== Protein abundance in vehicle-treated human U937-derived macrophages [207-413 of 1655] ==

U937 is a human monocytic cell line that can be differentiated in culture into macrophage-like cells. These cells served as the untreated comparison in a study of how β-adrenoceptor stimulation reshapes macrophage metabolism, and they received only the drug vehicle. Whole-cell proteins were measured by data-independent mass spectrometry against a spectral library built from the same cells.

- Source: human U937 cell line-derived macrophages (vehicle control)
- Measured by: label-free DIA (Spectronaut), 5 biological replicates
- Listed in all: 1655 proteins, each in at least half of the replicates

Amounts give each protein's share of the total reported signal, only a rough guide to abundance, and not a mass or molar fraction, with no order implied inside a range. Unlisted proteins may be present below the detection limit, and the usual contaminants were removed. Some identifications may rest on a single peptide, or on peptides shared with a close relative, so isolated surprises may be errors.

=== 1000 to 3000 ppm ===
- Chloride intracellular channel protein 1 (CLIC1) [O00299]
- Neutrophil cytosol factor 2 (NCF2) [B1ALB7]

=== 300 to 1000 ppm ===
- ATP-binding cassette sub-family E member 1 (ABCE1) [P61221]
- ATP-citrate synthase (ACLY) [P53396]
- Cytosolic acyl coenzyme A thioester hydrolase (ACOT7) [K7EKP8]
- Acyl-coenzyme A thioesterase 9, mitochondrial (ACOT9) [C9J7L8]
- Long-chain-fatty-acid--CoA ligase 4 (ACSL4) [H0Y9A0]
- Aldehyde dehydrogenase family 16 member A1 (ALDH16A1) [Q8IZ83]
- Fructose-bisphosphate aldolase (ALDOA) [H3BQN4]
- Aminopeptidase N (ANPEP) [P15144]
- Annexin A11 (ANXA11) [P50995]
- AP-2 complex subunit alpha-1 (AP2A1) [O95782]
- Adenine phosphoribosyltransferase (APRT) [P07741]
- ADP-ribosylation factor 1 (ARF1) [P84077]
- Acid ceramidase (ASAH1) [A0A1B0GTM3]
- Ubiquitin-like-conjugating enzyme ATG3 (ATG3) [Q9NT62]
- Bifunctional purine biosynthesis protein ATIC (ATIC) [P31939]
- ATP synthase peripheral stalk subunit b, mitochondrial (ATP5PB) [P24539]
- V-type proton ATPase subunit B, brain isoform (ATP6V1B2) [P21281]
- V-type proton ATPase subunit C 1 (ATP6V1C1) [P21283]
- Barrier-to-autointegration factor (BANF1) [O75531]
- Bargin (BARGIN) [Q6ZT62]
- Flavin reductase (NADPH) (BLVRB) [M0QZL1]
- Complement component 1 Q subcomponent-binding protein, mitochondrial (C1QBP) [Q07021]
- Calcium-binding protein 39 (CAB39) [A0A087X0K1]
- F-actin-capping protein subunit alpha-2 (CAPZA2) [A0A0D9SET8]
- Cell cycle and apoptosis regulator protein 2 (CCAR2) [Q8N163]
- T-complex protein 1 subunit zeta (CCT6A) [P40227]
- T-complex protein 1 subunit zeta-2 (CCT6B) [Q92526]
- T-complex protein 1 subunit eta (CCT7) [Q99832]
- T-complex protein 1 subunit theta (CCT8) [P50990]
- Platelet glycoprotein 4 (CD36) [E7EU05]
- Cyclin-dependent kinase 6 (CDK6) [Q00534]
- UMP-CMP kinase (CMPK1) [P30085]
- Coatomer subunit beta' (COPB2) [H0YAC7]
- COP9 signalosome complex subunit 3 (COPS3) [C9JLV5]
- Coronin-1A (CORO1A) [P31146]
- Coactosin-like protein (COTL1) [Q14019]
- Copine-1 (CPNE1) [A6PVH9]
- Serine/threonine-protein phosphatase CPPED1 (CPPED1) [Q9BRF8]
- Protein CREG1 (CREG1) [O75629]
- DAZ-associated protein 1 (DAZAP1) [K7EK33]
- Acyl-CoA-binding protein (DBI) [A0A0A0MTI5]
- Dynactin subunit 2 (DCTN2) [F8W1I6]
- Dolichyl-diphosphooligosaccharide--protein glycosyltransferase 48 kDa subunit (DDOST) [A0A0C4DGS1]
- ATP-dependent RNA helicase DDX1 (DDX1) [A0A087X2G1]
- Nucleolar RNA helicase 2 (DDX21) [Q9NR30]
- Spliceosome RNA helicase DDX39B (DDX39B) [Q13838]
- 2,4-dienoyl-CoA reductase [(3E)-enoyl-CoA-producing], mitochondrial (DECR1) [Q16698]
- Dihydrolipoyl dehydrogenase (DLD) [E9PEX6]
- Docking protein 3 (DOK3) [D6RAM3]
- Elongation factor 1-delta (EEF1D) [A0A087X1X7]
- 116 kDa U5 small nuclear ribonucleoprotein component (EFTUD2) [Q15029]
- Eukaryotic initiation factor 4A-III (EIF4A3) [P38919]
- Eukaryotic translation initiation factor 4H (EIF4H) [Q15056]
- Eukaryotic translation initiation factor 5 (EIF5) [P55010]
- Erlin-1 (ERLIN1) [B0QZ43]
- Endoplasmic reticulum resident protein 29 (ERP29) [P30040]
- Electron transfer flavoprotein subunit alpha, mitochondrial (ETFA) [H0YK49]
- Protein FAM3C (FAM3C) [Q92520]
- Phenylalanine--tRNA ligase alpha subunit (FARSA) [K7EK06]
- Phenylalanine--tRNA ligase beta subunit (FARSB) [Q9NSD9]
- 40S ribosomal protein S30 (FAU) [E9PR30]
- Squalene synthase (FDFT1) [A0A1W2PQ47]
- Fermitin family homolog 3 (FERMT3) [F5H1C6]
- Peptidyl-prolyl cis-trans isomerase FKBP5 (FKBP5) [Q13451]
- Filamin-A (FLNA) [A0A087WWY3]
- Ferritin light chain (FTL) [P02792]
- Far upstream element-binding protein 1 (FUBP1) [E9PEB5]
- Glycine--tRNA ligase (GARS1) [P41250]
- Stalled ribosome sensor GCN1 (GCN1) [Q92616]
- Rab GDP dissociation inhibitor beta (GDI2) [P50395]
- Lactoylglutathione lyase (GLO1) [Q04760]
- Glia maturation factor beta (GMFB) [G3V3X4]
- N-acetylglucosamine-6-sulfatase (GNS) [F5H4C6]
- Vesicle transport protein GOT1B (GOLT1B) [F5H6U7]
- Glutamate-rich WD repeat-containing protein 1 (GRWD1) [M0QX71]
- Gelsolin (GSN) [A0A0A0MS51]
- Glutathione S-transferase omega-1 (GSTO1) [P78417]
- Hydroxyacyl-coenzyme A dehydrogenase, mitochondrial (HADH) [A0A0A0MSE2]
- Heme-binding protein 2 (HEBP2) [Q9Y5Z4]
- Beta-hexosaminidase (HEXA) [H3BP20]
- 3-hydroxyisobutyrate dehydrogenase, mitochondrial (HIBADH) [P31937]
- HLA class I histocompatibility antigen, C alpha chain (HLA-C) [P10321]
- Heterogeneous nuclear ribonucleoproteins C1/C2 (HNRNPC) [B2R5W2]
- Heterogeneous nuclear ribonucleoprotein F (HNRNPF) [P52597]
- Heterochromatin protein 1-binding protein 3 (HP1BP3) [B0QZK4]
- Hypoxanthine-guanine phosphoribosyltransferase (HPRT1) [P00492]
- 3-hydroxyacyl-CoA dehydrogenase type-2 (HSD17B10) [Q99714]
- Hypoxia up-regulated protein 1 (HYOU1) [A0A087X054]
- Isoleucine--tRNA ligase, cytoplasmic (IARS) [J3KR24]
- Isocitrate dehydrogenase [NADP] cytoplasmic (IDH1) [O75874]
- Gamma-interferon-inducible protein 16 (IFI16) [H3BM18]
- Interleukin enhancer-binding factor 2 (ILF2) [B4DY09]
- Inosine-5'-monophosphate dehydrogenase 2 (IMPDH2) [H0Y4R1]
- Far upstream element-binding protein 2 (KHSRP) [A0A087WTP3]
- Importin subunit alpha-6 (KPNA5) [O15131]
- Leucine--tRNA ligase, cytoplasmic (LARS1) [Q9P2J5]
- Lon protease homolog, mitochondrial (LONP1) [K7EJE8]
- Alpha-2-macroglobulin receptor-associated protein (LRPAP1) [P30533]
- Leucine-rich PPR motif-containing protein, mitochondrial (LRPPRC) [P42704]
- Microtubule-associated protein RP/EB family member 1 (MAPRE1) [Q15691]
- DNA helicase (MCM5) [B1AHB1]
- Major facilitator superfamily domain-containing protein 10 (MFSD10) [D6RA47]
- Myeloid cell nuclear differentiation antigen (MNDA) [P41218]
- 3-mercaptopyruvate sulfurtransferase (MPST) [B1AH49]
- C-1-tetrahydrofolate synthase, cytoplasmic (MTHFD1) [F5H2F4]
- Myosin regulatory light chain 12A (MYL12A) [J3QRS3]
- Myosin light polypeptide 6 (MYL6) [B7Z6Z4]
- Unconventional myosin-If (MYO1F) [O00160]
- Nicotinamide phosphoribosyltransferase (NAMPT) [A0A0C4DFS8]
- Nicotinate phosphoribosyltransferase (NAPRT) [C9J8U2]
- Asparagine--tRNA ligase, cytoplasmic (NARS1) [O43776]
- NAD(P)H-hydrate epimerase (NAXE) [Q5T3I3]
- Cytochrome c oxidase subunit NDUFA4 (NDUFA4) [O00483]
- NADH dehydrogenase [ubiquinone] iron-sulfur protein 8, mitochondrial (NDUFS8) [E9PKH6]
- Protein Niban 2 (NIBAN2) [Q96TA1]
- Obg-like ATPase 1 (OLA1) [J3KQ32]
- Osteoclast-stimulating factor 1 (OSTF1) [Q92882]
- Polyadenylate-binding protein (PABPC1) [A0A087WTT1]
- Platelet-activating factor acetylhydrolase IB subunit beta (PAFAH1B2) [J3KNE3]
- Phosphoenolpyruvate carboxykinase [GTP], mitochondrial (PCK2) [Q16822]
- Programmed cell death 6-interacting protein (PDCD6IP) [Q8WUM4]
- Pyruvate dehydrogenase E1 component subunit beta, mitochondrial (PDHB) [P11177]
- Protein disulfide-isomerase A3 (PDIA3) [P30101]
- Protein disulfide-isomerase A4 (PDIA4) [P13667]
- Pyridoxal kinase (PDXK) [F2Z2Y4]
- ATP-dependent 6-phosphofructokinase, platelet type (PFKP) [Q01813]
- 6-phosphogluconate dehydrogenase, decarboxylating (PGD) [P52209]
- 6-phosphogluconolactonase (PGLS) [M0R1L2]
- Membrane-associated progesterone receptor component 1 (PGRMC1) [O00264]
- Prohibitin 1 (PHB1) [P35232]
- Prohibitin-2 (PHB2) [F5GY37]
- Urokinase plasminogen activator surface receptor (PLAUR) [M0QX27]
- Phosphoinositide phospholipase C (PLCG2) [A0A0A0MRF9]
- Purine nucleoside phosphorylase (PNP) [P00491]
- Peroxiredoxin-1 (PRDX1) [A0A0A0MSI0]
- Peroxiredoxin-6 (PRDX6) [P30041]
- DNA-dependent protein kinase catalytic subunit (PRKDC) [P78527]
- Proteasome subunit beta type (PSMA4) [H0YKT8]
- Proteasome subunit alpha type-5 (PSMA5) [P28066]
- Proteasome subunit beta type-3 (PSMB3) [A0A087WUL2]
- 26S proteasome regulatory subunit 7 (PSMC2) [A0A1W2PQS1]
- 26S proteasome regulatory subunit 6A (PSMC3) [E9PKD5]
- 26S proteasome non-ATPase regulatory subunit 11 (PSMD11) [O00231]
- 26S proteasome non-ATPase regulatory subunit 12 (PSMD12) [O00232]
- 26S proteasome non-ATPase regulatory subunit 3 (PSMD3) [O43242]
- Tyrosine-protein phosphatase non-receptor type 9 (PTPN9) [A0A0A0MR09]
- Receptor-type tyrosine-protein phosphatase C (PTPRC) [A0A075B788]
- Poly(U)-binding-splicing factor PUF60 (PUF60) [A0A0J9YVP6]
- Alpha-1,4 glucan phosphorylase (PYGL) [E9PK47]
- Ras-related C3 botulinum toxin substrate 2 (RAC2) [B1AH77]
- Ran-specific GTPase-activating protein (RANBP1) [C9JDM3]
- Ras-related protein Rap-2b (RAP2B) [P61225]
- Regulator of chromosome condensation (RCC1) [C9J3R0]
- Retinol dehydrogenase 11 (RDH11) [H0YJ46]
- 60S ribosomal protein L18 (RPL18) [F8VUA6]
- 60S ribosomal protein L18a (RPL18A) [M0R0P7]
- 60S ribosomal protein L38 (RPL38) [J3KT73]
- 60S acidic ribosomal protein P0 (RPLP0) [F8VU65]
- Dolichyl-diphosphooligosaccharide--protein glycosyltransferase subunit 2 (RPN2) [P04844]
- 40S ribosomal protein S24 (RPS24) [A0A087WUS0]
- 40S ribosomal protein S3 (RPS3) [F2Z2S8]
- Small ribosomal subunit protein eS8 (RPS8) [P62241]
- Ribosome biogenesis regulatory protein homolog (RRS1) [Q15050]
- Ribosomal L1 domain-containing protein 1 (RSL1D1) [I3L3C4]
- Protein S100-A6 (S100A6) [P06703]
- Serine--tRNA ligase, cytoplasmic (SARS1) [P49591]
- Secernin-3 (SCRN3) [C9JID8]
- Succinate dehydrogenase [ubiquinone] flavoprotein subunit, mitochondrial (SDHA) [A0A087X1I3]
- Protein transport protein Sec61 subunit gamma (SEC61G) [P60059]
- Septin-2 (SEPTIN2) [B5MCX3]
- Leukocyte elastase inhibitor (SERPINB1) [P30740]
- Splicing factor 1 (SF1) [C9J792]
- Sorting nexin-3 (SNX3) [O60493]
- Superoxide dismutase [Cu-Zn] (SOD1) [P00441]
- SLIT-ROBO Rho GTPase-activating protein 2 (SRGAP2) [A0A075B743]
- Spermidine synthase (SRM) [P19623]
- Serine/arginine-rich-splicing factor 3 (SRSF3) [A0A087X2D0]
- Lupus La protein (SSB) [P05455]
- Translocon-associated protein subunit delta (SSR4) [A6NLM8]
- FACT complex subunit SSRP1 (SSRP1) [Q08945]
- Stress-induced-phosphoprotein 1 (STIP1) [P31948]
- Serine/threonine-protein kinase 4 (STK4) [A0A087WVN8]
- Erythrocyte band 7 integral membrane protein (STOM) [F8VSL7]
- Surfeit locus protein 4 (SURF4) [O15260]
- TAR DNA-binding protein 43 (TARDBP) [A0A087WV68]
- Threonine--tRNA ligase 1, cytoplasmic (TARS1) [P26639]
- Talin-1 (TLN1) [Q9Y490]
- Transmembrane emp24 domain-containing protein 10 (TMED10) [P49755]
- Transmembrane emp24 domain-containing protein 9 (TMED9) [Q9BVK6]
- Transmembrane protein 33 (TMEM33) [D6RAA6]
- Transportin-3 (TNPO3) [C9J7E5]
- Toll-interacting protein (TOLLIP) [E9PNS3]
- Tropomyosin alpha-4 chain (TPM4) [P67936]
- Splicing factor U2AF 65 kDa subunit (U2AF2) [K7ENG2]
- Cytochrome b-c1 complex subunit 7 (UQCRB) [P14927]
- Ubiquitin carboxyl-terminal hydrolase 14 (USP14) [A6NJA2]
- Ubiquitin carboxyl-terminal hydrolase 5 (USP5) [P45974]
- Prefoldin subunit 3 (VBP1) [P61758]
- Serine/threonine-protein kinase VRK1 (VRK1) [H0YJ50]
- cDNA FLJ55206, highly similar to Loss of heterozygosity 11 chromosomal region 2 gene A protein (VWA5A) [B4DHS6]
- Actin nucleation-promoting factor WAS (WAS) [P42768]
- WD repeat-containing protein 1 (WDR1) [O75083]
- X-ray repair cross-complementing protein 6 (XRCC6) [P12956]
- 14-3-3 protein eta (YWHAH) [Q04917]
- Zinc finger CCCH domain-containing protein 4 (ZC3H4) [M0QY97]